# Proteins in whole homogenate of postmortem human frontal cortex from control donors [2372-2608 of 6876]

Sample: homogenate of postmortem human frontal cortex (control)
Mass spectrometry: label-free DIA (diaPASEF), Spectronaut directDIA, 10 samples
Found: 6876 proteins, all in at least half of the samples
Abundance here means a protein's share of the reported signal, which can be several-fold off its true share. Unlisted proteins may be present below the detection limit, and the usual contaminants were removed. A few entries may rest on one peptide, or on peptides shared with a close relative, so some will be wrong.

| rank | gene | abundance (ppm) | detected in |
| --- | --- | --- | --- |
| 2372 | TMEM30A | 35 | 10/10 |
| 2373 | SPTBN4 | 35 | 10/10 |
| 2374 | WASH2P | 35 | 10/10 |
| 2375 | ARFGAP1 | 35 | 10/10 |
| 2376 | CDH4 | 35 | 9/10 |
| 2377 | NCK1 | 35 | 10/10 |
| 2378 | GGA3 | 35 | 10/10 |
| 2379 | GC | 35 | 10/10 |
| 2380 | CSNK1E | 35 | 10/10 |
| 2381 | GSDME | 35 | 10/10 |
| 2382 | MAN2C1 | 35 | 10/10 |
| 2383 | SRRT | 35 | 10/10 |
| 2384 | CTNND1 | 35 | 10/10 |
| 2385 | SLC12A2 | 35 | 10/10 |
| 2386 | CC2D1A | 35 | 10/10 |
| 2387 | SF3B3 | 34 | 10/10 |
| 2388 | CARNS1 | 34 | 10/10 |
| 2389 | BAG6 | 34 | 10/10 |
| 2390 | NAA16 | 34 | 10/10 |
| 2391 | ADISSP | 34 | 10/10 |
| 2392 | ITSN2 | 34 | 10/10 |
| 2393 | DPP10 | 34 | 10/10 |
| 2394 | ITGB1 | 34 | 10/10 |
| 2395 | RTN4RL2 | 34 | 10/10 |
| 2396 | CLVS2 | 34 | 10/10 |
| 2397 | ACSL3 | 34 | 10/10 |
| 2398 | CLUH | 34 | 10/10 |
| 2399 | TSPAN3 | 34 | 10/10 |
| 2400 | FUCA1 | 34 | 10/10 |
| 2401 | ANKMY2 | 34 | 10/10 |
| 2402 | PC | 34 | 10/10 |
| 2403 | ARSA | 34 | 10/10 |
| 2404 | JPH1 | 34 | 10/10 |
| 2405 | HMGN2 | 34 | 10/10 |
| 2406 | THYN1 | 34 | 10/10 |
| 2407 | ALKBH4 | 34 | 10/10 |
| 2408 | EPHA5 | 34 | 10/10 |
| 2409 | PRXL2B | 34 | 10/10 |
| 2410 | SEC22B | 34 | 10/10 |
| 2411 | OSBPL2 | 34 | 10/10 |
| 2412 | PDE1C | 34 | 10/10 |
| 2413 | MRPL1 | 34 | 10/10 |
| 2414 | VPS53 | 34 | 10/10 |
| 2415 | ALYREF | 34 | 10/10 |
| 2416 | HMOX2 | 34 | 10/10 |
| 2417 | VPS50 | 34 | 10/10 |
| 2418 | RABGEF1 | 34 | 10/10 |
| 2419 | PPFIA3 | 34 | 10/10 |
| 2420 | EIF4G3 | 34 | 10/10 |
| 2421 | RDH13 | 34 | 10/10 |
| 2422 | DKK3 | 34 | 10/10 |
| 2423 | MFAP1 | 34 | 10/10 |
| 2424 | REXO2 | 34 | 10/10 |
| 2425 | SIAE | 34 | 10/10 |
| 2426 | RALBP1 | 34 | 10/10 |
| 2427 | ARHGEF2 | 34 | 10/10 |
| 2428 | DARS2 | 33 | 10/10 |
| 2429 | SCFD1 | 33 | 10/10 |
| 2430 | MTMR9 | 33 | 10/10 |
| 2431 | ADRM1 | 33 | 10/10 |
| 2432 | TRIM28 | 33 | 10/10 |
| 2433 | CHCHD2 | 33 | 10/10 |
| 2434 | SHPK | 33 | 10/10 |
| 2435 | CRTC1 | 33 | 10/10 |
| 2436 | CD82 | 33 | 10/10 |
| 2437 | TRIM3 | 33 | 10/10 |
| 2438 | PSMC4 | 33 | 10/10 |
| 2439 | SART3 | 33 | 10/10 |
| 2440 | F13A1 | 33 | 10/10 |
| 2441 | RPL38 | 33 | 10/10 |
| 2442 | HSPA13 | 33 | 10/10 |
| 2443 | SETD3 | 33 | 10/10 |
| 2444 | KRT19 | 33 | 10/10 |
| 2445 | SAFB2 | 33 | 10/10 |
| 2446 | CCDC9 | 33 | 10/10 |
| 2447 | CAMKK2 | 33 | 10/10 |
| 2448 | ARG1 | 33 | 10/10 |
| 2449 | BOLA2 | 33 | 10/10 |
| 2450 | RSL1D1 | 33 | 10/10 |
| 2451 | SPIN1 | 33 | 10/10 |
| 2452 | IQGAP1 | 33 | 10/10 |
| 2453 | GAR1 | 33 | 10/10 |
| 2454 | DGUOK | 33 | 10/10 |
| 2455 | SNX4 | 33 | 10/10 |
| 2456 | CSRP2 | 33 | 10/10 |
| 2457 | EPHA7 | 33 | 10/10 |
| 2458 | GUCY1A1 | 33 | 10/10 |
| 2459 | SLC6A11 | 33 | 10/10 |
| 2460 | MBNL2 | 33 | 10/10 |
| 2461 | RAB27B | 33 | 10/10 |
| 2462 | SLC25A5 | 33 | 10/10 |
| 2463 | FBXO41 | 33 | 10/10 |
| 2464 | LEMD3 | 33 | 10/10 |
| 2465 | CALU | 33 | 10/10 |
| 2466 | TECPR1 | 33 | 10/10 |
| 2467 | SERPINB8 | 33 | 10/10 |
| 2468 | PEX5L | 33 | 10/10 |
| 2469 | SNRPC | 32 | 10/10 |
| 2470 | ITIH1 | 32 | 10/10 |
| 2471 | CYTH1 | 32 | 10/10 |
| 2472 | SERPINF1 | 32 | 10/10 |
| 2473 | HMGCL | 32 | 10/10 |
| 2474 | TPM2 | 32 | 10/10 |
| 2475 | GNS | 32 | 10/10 |
| 2476 | ASAP1 | 32 | 10/10 |
| 2477 | TBCE | 32 | 10/10 |
| 2478 | SF3A1 | 32 | 10/10 |
| 2479 | DET1 | 32 | 9/10 |
| 2480 | HBG2 | 32 | 10/10 |
| 2481 | PRODH | 32 | 10/10 |
| 2482 | UBA2 | 32 | 10/10 |
| 2483 | COMMD2 | 32 | 10/10 |
| 2484 | CRTAC1 | 32 | 10/10 |
| 2485 | ARFGAP2 | 32 | 10/10 |
| 2486 | NTPCR | 32 | 10/10 |
| 2487 | SCAMP1 | 32 | 10/10 |
| 2488 | TMEM33 | 32 | 10/10 |
| 2489 | MRPL44 | 32 | 10/10 |
| 2490 | FAM98A | 32 | 10/10 |
| 2491 | HMGB3 | 32 | 10/10 |
| 2492 | ATP5PB | 32 | 10/10 |
| 2493 | GABBR2 | 32 | 10/10 |
| 2494 | QPRT | 32 | 10/10 |
| 2495 | EIF3M | 32 | 10/10 |
| 2496 | UNC45A | 32 | 10/10 |
| 2497 | GMPR | 32 | 10/10 |
| 2498 | OXSR1 | 32 | 10/10 |
| 2499 | CROCC2 | 32 | 10/10 |
| 2500 | CAPRIN1 | 32 | 9/10 |
| 2501 | DNAJC9 | 32 | 10/10 |
| 2502 | PLXNB1 | 32 | 10/10 |
| 2503 | BCAM | 32 | 10/10 |
| 2504 | CHGB | 32 | 10/10 |
| 2505 | PLEKHO2 | 32 | 10/10 |
| 2506 | PSMD8 | 32 | 10/10 |
| 2507 | PLCL2 | 32 | 10/10 |
| 2508 | IGHV5-51 | 32 | 10/10 |
| 2509 | PITPNC1 | 32 | 10/10 |
| 2510 | PARP10 | 32 | 10/10 |
| 2511 | SUOX | 32 | 10/10 |
| 2512 | NUDT5 | 32 | 10/10 |
| 2513 | WDR13 | 32 | 10/10 |
| 2514 | ZYX | 32 | 10/10 |
| 2515 | UGGT1 | 32 | 10/10 |
| 2516 | FAM136A | 31 | 10/10 |
| 2517 | GRM3 | 31 | 10/10 |
| 2518 | COPZ1 | 31 | 10/10 |
| 2519 | DRG1 | 31 | 10/10 |
| 2520 | ICA1 | 31 | 10/10 |
| 2521 | SUPT16H | 31 | 10/10 |
| 2522 | MTARC2 | 31 | 10/10 |
| 2523 | COPG1 | 31 | 10/10 |
| 2524 | AMPD3 | 31 | 10/10 |
| 2525 | VTN | 31 | 10/10 |
| 2526 | DENND1A | 31 | 10/10 |
| 2527 | GOLGA2 | 31 | 10/10 |
| 2528 | H2AZ1/H2AZ2 | 31 | 10/10 |
| 2529 | UCHL3 | 31 | 10/10 |
| 2530 | TPR | 31 | 10/10 |
| 2531 | PLIN3 | 31 | 10/10 |
| 2532 | MAGI1 | 31 | 10/10 |
| 2533 | SNX17 | 31 | 10/10 |
| 2534 | HOOK3 | 31 | 10/10 |
| 2535 | GOLGA3 | 31 | 10/10 |
| 2536 | HACD3 | 31 | 10/10 |
| 2537 | VPS25 | 31 | 10/10 |
| 2538 | FAM120A | 31 | 10/10 |
| 2539 | YOD1 | 31 | 10/10 |
| 2540 | ILK | 31 | 10/10 |
| 2541 | EHD2 | 31 | 10/10 |
| 2542 | LYSMD2 | 31 | 10/10 |
| 2543 | TTC1 | 31 | 10/10 |
| 2544 | SHANK2 | 31 | 10/10 |
| 2545 | MAP2K2 | 31 | 10/10 |
| 2546 | IGHV3-35 | 31 | 10/10 |
| 2547 | BGN | 31 | 9/10 |
| 2548 | MAP7 | 31 | 10/10 |
| 2549 | KCTD8 | 31 | 10/10 |
| 2550 | PGRMC2 | 31 | 10/10 |
| 2551 | RELCH | 31 | 10/10 |
| 2552 | QNG1 | 31 | 10/10 |
| 2553 | TBC1D17 | 31 | 10/10 |
| 2554 | DAG1 | 31 | 10/10 |
| 2555 | RAP1GAP | 31 | 10/10 |
| 2556 | SYT5 | 31 | 9/10 |
| 2557 | GPRC5B | 31 | 10/10 |
| 2558 | CUEDC1 | 31 | 10/10 |
| 2559 | SERPINC1 | 31 | 10/10 |
| 2560 | ALDH1L2 | 31 | 10/10 |
| 2561 | CYTH3 | 30 | 10/10 |
| 2562 | CSNK1A1 | 30 | 10/10 |
| 2563 | GMPPA | 30 | 10/10 |
| 2564 | NLGN3 | 30 | 10/10 |
| 2565 | STXBP5L | 30 | 10/10 |
| 2566 | COMMD10 | 30 | 10/10 |
| 2567 | NECAB1 | 30 | 10/10 |
| 2568 | USP9X | 30 | 10/10 |
| 2569 | CAPN5 | 30 | 10/10 |
| 2570 | UBE3A | 30 | 10/10 |
| 2571 | ADPRS | 30 | 10/10 |
| 2572 | MRRF | 30 | 10/10 |
| 2573 | DMAC2L | 30 | 10/10 |
| 2574 | PTGR3 | 30 | 10/10 |
| 2575 | BCLAF1 | 30 | 10/10 |
| 2576 | XPOT | 30 | 10/10 |
| 2577 | CORO6 | 30 | 9/10 |
| 2578 | MIPEP | 30 | 10/10 |
| 2579 | UQCRC1 | 30 | 10/10 |
| 2580 | MCAT | 30 | 10/10 |
| 2581 | PACS2 | 30 | 10/10 |
| 2582 | PDPK1 | 30 | 10/10 |
| 2583 | RABGGTA | 30 | 10/10 |
| 2584 | FGF2 | 30 | 10/10 |
| 2585 | MPST | 30 | 10/10 |
| 2586 | SRSF4 | 30 | 10/10 |
| 2587 | EXOC4 | 30 | 10/10 |
| 2588 | MTA2 | 30 | 10/10 |
| 2589 | GNA13 | 30 | 10/10 |
| 2590 | WFS1 | 30 | 10/10 |
| 2591 | IDI1 | 30 | 10/10 |
| 2592 | FBXO3 | 30 | 10/10 |
| 2593 | CNPY2 | 30 | 10/10 |
| 2594 | HIP1R | 30 | 10/10 |
| 2595 | MRPL15 | 30 | 10/10 |
| 2596 | TJP2 | 30 | 10/10 |
| 2597 | CST6 | 30 | 10/10 |
| 2598 | FARP1 | 30 | 10/10 |
| 2599 | ANP32B | 30 | 9/10 |
| 2600 | PRKCE | 30 | 10/10 |
| 2601 | CPQ | 30 | 10/10 |
| 2602 | TIMM8A | 30 | 10/10 |
| 2603 | AQP1 | 30 | 9/10 |
| 2604 | SCYL2 | 30 | 10/10 |
| 2605 | PDLIM5 | 29 | 10/10 |
| 2606 | REPS2 | 29 | 10/10 |
| 2607 | HSPB8 | 29 | 8/10 |
| 2608 | EPM2A | 29 | 10/10 |